Gstm7 – Glutathione S-transferase Mu 7 in Rattus norvegicus

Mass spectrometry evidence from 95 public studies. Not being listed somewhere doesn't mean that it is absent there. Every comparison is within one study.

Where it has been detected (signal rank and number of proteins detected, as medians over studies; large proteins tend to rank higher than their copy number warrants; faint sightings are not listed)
- prostate; no. 37 of 3900 (1 study)
- medial amygdala; no. 97 of 4500 (1 study)
- testis; no. 86 of 3000 (4 studies, 45 to 130)
- neocortex; no. 160 of 3300 (1 study)
- hippocampus; no. 190 of 3800 (10 studies, middle half 140 to 330)
- bronchoalveolar lavage fluid; no. 72 of 470 (1 study)
- frontal cortex; no. 260 of 5800 (2 studies, 170 to 340)
- spinal cord; no. 320 of 5500 (4 studies, 180 to 560)
- nucleus accumbens; no. 330 of 5900 (2 studies, 240 to 430)
- medial prefrontal cortex; no. 320 of 4500 (1 study)
- ependymal cells; no. 190 of 1100 (1 study)
- visual cortex; no. 260 of 1900 (1 study)
- heart left ventricle; no. 360 of 3300 (2 studies, 170 to 550)
- cerebellum molecular layer; no. 450 of 5100 (1 study)
- brain; no. 370 of 3200 (9 studies, middle half 280 to 480)
- plantaris muscle; no. 220 of 1100 (1 study)
- cerebellar white matter; no. 480 of 4900 (1 study)
- spinal dorsal horn; no. 330 of 1700 (1 study)
- INS-1E cells; no. 630 of 6300 (2 studies, 290 to 980)
- cultured neuronal cells; no. 650 of 6300 (1 study)
- left ventricle; no. 620 of 5400 (1 study)
- retina; no. 200 of 520 (2 studies, 200 to 210)
- ovary; no. 480 of 2400 (1 study)
- cochlea; no. 460 of 2000 (1 study)
- cortical neurons; no. 700 of 4700 (1 study)
- primary hepatocytes; no. 480 of 2200 (1 study)
- bone marrow mesenchymal stromal cells; no. 920 of 7300 (1 study)
- right ventricle; no. 600 of 3200 (2 studies, 550 to 660)
- muscle; no. 420 of 1400 (1 study)
- lateral septum; no. 690 of 3800 (1 study)
- INS-1 832/13 cells; no. 660 of 3200 (1 study)
- liver; no. 720 of 3000 (14 studies, middle half 540 to 800)
- gastrocnemius muscle; no. 270 of 400 (1 study)
- PC12 cells; no. 820 of 3600 (3 studies, 620 to 1700)
- right atrium; no. 1100 of 5700 (1 study)
- left atrium; no. 1100 of 5600 (1 study)
- skeletal muscle; no. 770 of 2600 (2 studies, 580 to 960)
- trigeminal ganglion; no. 1100 of 4800 (1 study)
- heart; no. 720 of 2100 (13 studies, middle half 510 to 790)
- neurointermediate lobe of pituitary; no. 1400 of 7400 (2 studies, 1100 to 1700)
- heart ventricle; no. 850 of 2100 (1 study)
- lung; no. 1600 of 5100 (3 studies, 1400 to 2300)
- INS-1 cells; no. 2300 of 5000 (1 study)
- cardiomyocytes; no. 2300 of 4000 (1 study)
- oligodendrocyte precursor cells; no. 2300 of 3400 (1 study)
- submandibular gland; no. 2700 of 4700 (1 study)
- kidney; no. 3200 of 6200 (4 studies, 2000 to 3500)
- kidney tubules; no. 3800 of 5900 (1 study)

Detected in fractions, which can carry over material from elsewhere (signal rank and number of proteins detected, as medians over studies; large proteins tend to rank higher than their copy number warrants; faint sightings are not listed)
- INS-1E cells, cytoplasm; no. 100 of 6800 (1 study)
- liver, microsomes; no. 140 of 5400 (1 study)
- prefrontal cortex, cytosol; no. 93 of 1200 (2 studies)
- prefrontal cortex, synaptosol; no. 97 of 850 (1 study)
- striatum, membranes; no. 230 of 2400 (1 study)
- prefrontal cortex, synaptosomes; no. 280 of 1800 (1 study)
- hippocampus, synaptoneurosomes; no. 440 of 3800 (1 study)
- frontal cortex, synaptosomes; no. 590 of 6700 (1 study)
- cultured neurons, membranes; no. 370 of 2300 (1 study)
- cultured neuronal cells, culture medium; no. 630 of 2900 (1 study)

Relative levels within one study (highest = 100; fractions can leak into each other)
- right ventricle 100, left ventricle 89, left atrium 36, right atrium 35
- testis 100, brain 32, liver 19, skeletal muscle 11, down to spleen 1
- testis 100, skeletal muscle 9, lung 3, kidney 2
- testis 100, brain 37, liver 25, kidney 5
- fractions of INS-1E cells: cytoplasm 100, whole 33, membranes 1, nucleus 1

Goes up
- ATG5 knockout vs wild type — rat PC12 cells (total cell lysate) — 1.7x (n=3)

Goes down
- bile acid diet (1% w/w, 10 days) vs control diet — colonic epithelial cells isolated from male Wistar Munich rats — 1.8x (n=5)
- pregnancy (day 18 of gestation) vs non-pregnant — liver of adult female Wistar rats — 1.6x (n=7)
- Tbx18 transduction vs GFP transduction — neonatal rat ventricular myocytes in culture — 1.7x (n=5)

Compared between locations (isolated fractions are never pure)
- synaptic vesicle fraction vs synaptosome fraction — Rattus norvegicus brain — 7.4x lower (n=3)
- cytoplasm vs total lysate — Rattus norvegicus INS-1E cells — 2.4x higher (n=3)
- membrane fraction vs total lysate — Rattus norvegicus INS-1E cells — 45x lower (n=3)
- nucleus vs total lysate — Rattus norvegicus INS-1E cells — 44x lower (n=3)
- kidney vs liver — Rattus norvegicus — 6.1x lower (n=3)
- left atrium vs left ventricle — heart tissue of rats — 2.5x lower (n=3)
- right atrium vs right ventricle — heart tissue of rats — 2.8x lower (n=3)
- leg muscle vs kidney — Rattus norvegicus — 5x higher (n=4)
- testis vs liver, both fresh frozen — Rattus norvegicus — 9.9x higher (n=4)
- testis vs kidney — Rattus norvegicus — 49x higher (n=4)
- testis vs liver — Rattus norvegicus — 3.3x higher (n=3)